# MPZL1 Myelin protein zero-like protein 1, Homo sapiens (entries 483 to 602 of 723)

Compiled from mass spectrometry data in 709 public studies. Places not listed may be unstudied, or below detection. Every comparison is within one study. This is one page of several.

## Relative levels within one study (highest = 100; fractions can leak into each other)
NCI-H2030 cells 100, A431 cells 77, LPS141 cells 73, K562 cells 68, down to Jurkat cells 7
PANC-1 cells 100, AsPC-1 cells 100, HPAC cells 94, Panc 10.05 cells 85, down to MIA PaCa-2 cells 20
SNU-387 cells 100, PLC/PRF/5 cells 96, Hep3B cells 72, PH5CM-LTb1 cells 64, down to SNU-182 cells 42
NCI-H1437 cells culture medium 100, NCI-H1975 cells culture medium 21, NCI-H23 cells culture medium 19
GIN8 cells membranes 100, GIN31 cells membranes 83, astrocytes membranes 51, GIN28 cells membranes 46
fractions of neural stem cells: nucleus 100, whole 60, cytosol 49
fractions of HEK293T cells: REEP5-positive ER membrane vesicles 100, microsomes 59, whole 33

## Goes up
6 Gy irradiation (48 h) vs untreated, in PBRM1 knockout cells — human 1BR3-hTERT immortalized fibroblasts — 1.3× (n=2)
TGS1 knockdown vs control shRNA — human acute myeloid leukaemia cells — 2.2× (n=3)
osteogenic induction for 14 days vs growth medium (day 0), mock control cells — human ASC/TERT1 adipose-derived mesenchymal stem cells carrying an empty vector — 1.9× (n=3)
EBV infection (4 days) vs uninfected — primary B cells isolated from human peripheral blood and cultured — 1.5× (n=3)
EBV infection (7 days) vs uninfected — primary B cells isolated from human peripheral blood and cultured — 1.7× (n=3)
EBV infection (14 days) vs uninfected — primary B cells isolated from human peripheral blood and cultured — 1.9× (n=3)
EBV infection (28 days) vs uninfected — primary B cells isolated from human peripheral blood and cultured — 2.2× (n=3)
adipogenic differentiation (14 days) vs undifferentiated — human bone marrow-derived mesenchymal stromal cells expanded in culture — 1.9× (n=5)
doxycycline-induced EWSR1-FLI1 knockdown vs untreated — human CHLA-10 Ewing sarcoma cells with doxycycline-inducible EWSR1-FLI1 shRNA — 1.9× (n=3)
1% O2 vs 20% O2 for 7 days — primary human coronary artery endothelial cells cultured for 7 days — 3.4× (n=5)
cortical organoids (IDMA medium) vs undifferentiated iPSCs — 10-week cortical organoids differentiated from human induced pluripotent stem cells vs human induced pluripotent stem cells (UCLiOO017-A-1 line) — 1.9× (n=3)
cortical organoids (BrainPhys medium) vs undifferentiated iPSCs — 10-week cortical organoids differentiated from human induced pluripotent stem cells vs human induced pluripotent stem cells (UCLiOO017-A-1 line) — 2.3× (n=3)
Torin plus ATR inhibitor vs Torin alone — cultured human cells (FamC set) — 1.3× (n=4)
14 days of differentiation (PBS) vs undifferentiated — human neural stem cells differentiated in culture for 14 days vs human neural stem cells in culture — 1.9× (n=3)
embryoid body differentiation vs undifferentiated stem cells — embryoid bodies differentiated from human HS980 embryonic stem cells vs human HS980 embryonic stem cells — 1.8× (n=3)
doxycycline-induced EWSR1-FLI1 knockdown vs untreated — human EW-7 Ewing sarcoma cells with doxycycline-inducible EWSR1-FLI1 shRNA — 1.5× (n=3)
10 uM niclosamide vs DMSO — human foreskin fibroblasts (HFF) — 2.2× (n=3, technical repeats)
HSV-1 infection 36 h vs 0 h — human gingival fibroblasts cultured in vitro — 1.5× (n=3)
HSV-1 infection 72 h vs 0 h — human gingival fibroblasts cultured in vitro — 1.6× (n=3)
chloroquine vs untreated — human Hap1 cells — 2.6× (n=2)
chloroquine vs untreated, both DDI2 knockout — human Hap1 cells — 2.3× (n=2)
gefitinib-resistant HCC827/GR vs parental HCC827 — human HCC827 lung adenocarcinoma cells — 2.3× (n=3)
cysteine-free medium vs complete medium (24 h) — human HEK293T cells — 1.7× (n=4)
MG132 vs DMSO in complete medium — human HEK293T cells — 1.5× (n=4)
MG132 vs DMSO in cysteine-free medium — human HEK293T cells — 2.1× (n=4)
LYSET knockout vs wild type — lysosomes purified from human HEK293T cells — 9.1× (n=3)
day 12 of hepatogenic differentiation vs day 0 undifferentiated — human induced pluripotent stem cells undergoing hepatogenic differentiation — 3.1× (n=4)
simvastatin (25 µM, 48 h) vs vehicle control — human HepG2 cells — 2.5× (n=3, technical repeats)
HCMV infection (48 h) vs mock, in wild-type cells — human HFF-1 foreskin fibroblasts — 1.5× (n=4)
MG132 (from 2 h after infection) vs no MG132, in vaccinia virus infection at 12 h — human HFFF-TERT fibroblasts — 1.6× (n=3)
10 mM FAC vs untreated — human Huh7 hepatoma cells — 1.9× (n=4)
10 mM FAC with copper vs untreated — human Huh7 hepatoma cells — 1.9× (n=4)
serum starvation (0.01% FBS, 1 day) vs complete medium — proliferative early-passage human IMR90 lung fibroblasts — 1.7× (n=3)
induced hepatocytes vs iPSCs, both control — induced hepatocytes differentiated from human iPSCs in culture vs human induced pluripotent stem cells — 1.7× (n=5)
Ngn2-induced neurons (18 days) vs hiPSCs — human hiPSC-derived Ngn2-induced neurons vs human hiPSCs — 4.8× (n=2)
9 days of differentiation vs undifferentiated iPSCs — human iPSC-derived NGN2-induced glial-free excitatory neurons (igNeurons) differentiated from iPSCs — 3.5× (n=3)
day 15 vs day 9 of differentiation — human iPSC-derived NGN2-induced glial-free excitatory neurons (igNeurons) differentiated from iPSCs — 1.5× (n=3)
day 40 neurons vs undifferentiated iPSCs — human iPSC-derived NGN2-induced glial-free excitatory neurons (igNeurons) differentiated from iPSCs — 8.2× (n=3)
day 7 of neuronal induction vs undifferentiated iPSCs — human iPSC-derived cells carrying doxycycline-inducible NGN2, cultured feeder-free — 2.7× (n=3)
day 14 of neuronal induction vs undifferentiated iPSCs — human iPSC-derived cells carrying doxycycline-inducible NGN2, cultured feeder-free — 3.8× (n=3)
day 17 of differentiation vs day 0 — human induced pluripotent stem cells differentiated into keratinocytes in culture — 2.4× (n=5)
day 7 of neuronal differentiation vs undifferentiated iPSCs — human KOLF2.1J iPSCs differentiated into neurons in culture — 4.1× (n=5)
day 10 of neuronal differentiation vs undifferentiated iPSCs — human KOLF2.1J iPSCs differentiated into neurons in culture — 4× (n=5)
day 14 of neuronal differentiation vs undifferentiated iPSCs — human KOLF2.1J iPSCs differentiated into neurons in culture — 5.5× (n=5)
day 21 of neuronal differentiation vs undifferentiated iPSCs — human KOLF2.1J iPSCs differentiated into neurons in culture — 6.8× (n=5)
day 28 of neuronal differentiation vs undifferentiated iPSCs — human KOLF2.1J iPSCs differentiated into neurons in culture — 8.4× (n=5)
day 13 of differentiation vs day 0 iPSCs — human Ff-I01 iPSCs differentiated into hepatocyte-like cells in 2D culture — 1.8× (n=3)
ATP6V1E1 knockdown vs non-targeting control — lysosomes isolated by Lyso-IP from human K562 CRISPRi cells (total lysosomal extract) — 3.5× (n=3)
10 nM R1881 vs ethanol vehicle — human LNCaP cells grown in charcoal-stripped serum medium — 1.8× (n=3)
day 15 of differentiation vs day 0, wild type — human LUHMES cells differentiated towards neurons in culture — 2.8× (n=3)
palbociclib (7 days) vs DMSO, in serum-containing medium — human MDA-MB-231 breast cancer cells — 2.5× (n=2)
palbociclib (7 days) vs DMSO, serum-free medium for the last 24 h — human MDA-MB-231 breast cancer cells — 1.9× (n=3)
signet ring carcinoma cells vs non-cancerous epithelial cells — laser-microdissected cells from formalin-fixed prostate tissue of a patient with signet ring cell carcinoma — 2× (n=3)
day 8 vs day 0 of neuronal induction, 3D culture — human ReNcell neural stem cells differentiated into neurons — 1.5× (n=2)
day 18 vs day 0 of neuronal induction, 3D culture — human ReNcell neural stem cells differentiated into neurons — 1.4× (n=2)
retinoic acid in 10% FBS for 6 days vs undifferentiated — human SH-SY5Y neuroblastoma cells — 3× (n=3)
day 90 vs day 60 — intact dorsal forebrain-enriched telencephalic organoids grown from human H9 embryonic stem cells — 1.6× (n=3)
chloroquine vs untreated — small extracellular vesicles from human triple-negative breast cancer cells — 1.4× (n=3)
chloroquine vs untreated, both in MAP1LC3B knockout — small extracellular vesicles from human triple-negative breast cancer cells — 1.4× (n=2)
2% DMSO vs N2B27 medium without DMSO — human naive pluripotent stem cells differentiated in 2D culture toward trophectoderm — 1.8×
TBXT-inhibiting DARPin D4 vs control DARPin E3_5, both with non-targeting sgRNA — human UM-Chor1 chordoma cells expressing Cas9 — 1.5× (n=3)
CKD stage 3 vs healthy controls — urine of adult people — 3.2× (n=6)
1 nM R1881 for 14 h vs DMSO — human VCaP prostate cancer cells after 2 days in hormone-deprived medium — 1.6× (n=3)
reconditioning with whole blood vs decellularized — tissue-engineered human veins — 2.4× (n=15)

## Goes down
PeS-9 (4 µM, 4 h) vs DMSO vehicle — human 22Rv1 prostate cancer cells — 1.5× (n=3)
PeS-9 (4 µM, 48 h) vs DMSO vehicle — human 22Rv1 prostate cancer cells — 2.3× (n=3)
22Rv1 prostate cancer cells vs benign RWPE-1 cells, both in MEM — human 22Rv1 prostate cancer cells vs human RWPE-1 benign prostate epithelial cells — 1.8× (n=3)
ITM2B knockdown vs control — migrasomes purified from human 786-O renal carcinoma cells — 1.5× (n=3)
CR-1-31-B (10 nM, 36 h) vs DMSO — human A375 melanoma cells — quantified only in A375 DMSO (n=4)
RTCB knockout vs non-targeting control, both pre-treated with interferon alpha — human A549 lung adenocarcinoma cells pre-treated with interferon alpha — 1.7× (n=4)
DZNep vs vehicle, SARS-CoV infected — primary normal human bronchial epithelial cells (NHBE) grown in culture — 1.5× (n=6)
BT-549 triple-negative breast cancer cells vs non-tumorigenic MCF-10A cells — human BT-549 breast cancer cells vs human MCF-10A breast epithelial cells — 1.8× (n=9)
SARS-CoV-2 infection (24 h) vs mock — human Calu-3 cells — 1.8× (n=3)
BI03058451 (1 µM, 24 h) vs DMSO — human HEK293 cells — 1.7× (n=3)
cycloheximide (100 µg/ml, 24 h) vs DMSO — human HEK293 cells — 1.5× (n=3)
CC-885 (1 µM, 24 h) vs DMSO — human HEK293 cells — 1.6× (n=3)
HNF4A DNA-binding domain deletion vs wild type, at day 16 — immature hepatocytes (day 16 of differentiation) derived from human embryonic stem cells — 1.5× (n=4)
vaccinia virus infection (18 h) vs mock — human HFFF-TERT fibroblasts, cell-surface glycoprotein enrichment — 1.5× (n=2)
Zika virus infection vs mock, in empty-vector control cells — human Huh7.5 hepatoma cells transduced with lentivirus — 1.7× (n=4)
day 6 vs day 0 of neuronal differentiation — H9 human embryonic stem cells differentiating into induced neurons by NGN2 induction — 1.5× (n=2)
day 8 vs day 0 of neuronal differentiation — H9 human embryonic stem cells differentiating into induced neurons by NGN2 induction — 2.2× (n=2)
day 10 vs day 0 of neuronal differentiation — H9 human embryonic stem cells differentiating into induced neurons by NGN2 induction — 3× (n=2)
day 12 vs day 0 of neuronal differentiation — H9 human embryonic stem cells differentiating into induced neurons by NGN2 induction — 3.3× (n=2)
iPSC 201B7 vs parental dermal fibroblasts — human induced pluripotent stem cells 201B7 vs human dermal fibroblasts HDF1388 in culture — 3.8× (n=3)
JC polyomavirus infection (day 14) vs mock infection — small extracellular vesicles from the supernatant of human iPSC-derived astrocytes — 1.9× (n=4)
JC polyomavirus infection (day 28) vs mock infection — small extracellular vesicles from the supernatant of human iPSC-derived astrocytes — 2.2× (n=4)
TNFα and IL-1β stimulation (14 days) vs unstimulated — small extracellular vesicles from the supernatant of human iPSC-derived astrocytes — 1.6× (n=5)
erdafitinib-resistant vs parental — human JMSU1 bladder cancer cells — 1.8× (n=3)
differentiation day 1 (24 h) vs proliferating myoblasts (day -1) — immortalized human KM155C25 skeletal muscle satellite cells — 1.4× (n=3)
differentiation day 2 (48 h) vs proliferating myoblasts (day -1) — immortalized human KM155C25 skeletal muscle satellite cells — 1.6× (n=3)
differentiation day 3 (72 h) vs proliferating myoblasts (day -1) — immortalized human KM155C25 skeletal muscle satellite cells — 1.8× (n=3)
differentiation day 4 (96 h) vs proliferating myoblasts (day -1) — immortalized human KM155C25 skeletal muscle satellite cells — 1.9× (n=3)
LNCaP prostate cancer cells vs benign RWPE-1 cells, both in MEM — human LNCaP prostate cancer cells vs human RWPE-1 benign prostate epithelial cells — 1.9× (n=3)
compound T (48 h) vs DMSO — human LNCaP cells — 1.9× (n=3)
CL1-5 cell line vs CL1-0 cell line — membrane proteins from human lung adenocarcinoma cell lines — 1.5× (n=3)
MDA-MB-231 triple-negative breast cancer cells vs non-tumorigenic MCF-10A cells — human MDA-MB-231 breast cancer cells vs human MCF-10A breast epithelial cells — 9.1× (n=9)
interferon gamma (M1 polarisation) vs M-CSF-only control — surface proteins of human monocyte-derived macrophages differentiated in culture from CD14+ blood monocytes — 2.8× (n=2)
interleukin-4 (M2a polarisation) vs M-CSF-only control — surface proteins of human monocyte-derived macrophages differentiated in culture from CD14+ blood monocytes — 2.5× (n=2)
M2a (M-CSF, then IL-4 and IL-13) vs M1 (GM-CSF, then LPS and IFN-γ) — primary human monocyte-derived macrophages differentiated in vitro from blood CD14+ monocytes — quantified only in M1 (n=4)
IGF1 supplementation vs none, day 3 of differentiation — primary human myotubes differentiated in culture from skeletal muscle myoblasts in serum-free medium — 2.1× (n=4)
day 10 vs day 1 of differentiation, without IGF1 — primary human myotubes differentiated in culture from skeletal muscle myoblasts in serum-free medium — 1.7× (n=4)
day 10 vs day 1 of differentiation, with IGF1 — primary human myotubes differentiated in culture from skeletal muscle myoblasts in serum-free medium — 3× (n=4)
5 uM brequinar (7 days) vs DMSO — human PaTu-8902 pancreatic cancer cells — 1.9× (n=3)
rosiglitazone vs DMSO (8 days) — in vitro differentiated human SGBS adipocytes — 1.8× (n=3)
10 µM TBBPS vs DMSO (8 days) — in vitro differentiated human SGBS adipocytes — 1.6× (n=4)
10 µM TCBPA vs DMSO (8 days) — in vitro differentiated human SGBS adipocytes — 1.7× (n=4)

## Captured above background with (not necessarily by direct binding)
HA-SARS-CoV-2 ORF3 pull-down vs control pull-down — anti-HA pull-downs from human A549 cells expressing HA-tagged viral proteins — quantified only in SARS2 ORF3 (n=4)
wild-type KRAS PhastID pull-down vs no-bait control — PhastID proximity-labeling streptavidin pull-downs from human A549 cells — 87× (n=3)
KRAS G12C PhastID pull-down vs no-bait control — PhastID proximity-labeling streptavidin pull-downs from human A549 cells — 67× (n=3)
KRAS G12D PhastID pull-down vs no-bait control — PhastID proximity-labeling streptavidin pull-downs from human A549 cells — 41× (n=3)
KRAS G12V PhastID pull-down vs no-bait control — PhastID proximity-labeling streptavidin pull-downs from human A549 cells — 27× (n=3)
CD9-TurboID vs cytosolic TurboID, 240 min biotin — streptavidin pull-downs of biotinylated proteins from CD9-knockout human A549 lung epithelial cells — 42× (n=3)
biotin-labelled surface pull-down vs no-biotin control — surface-biotinylated proteins from immortalized human astrocyte cell line — quantified only in Astro biotin (n=3)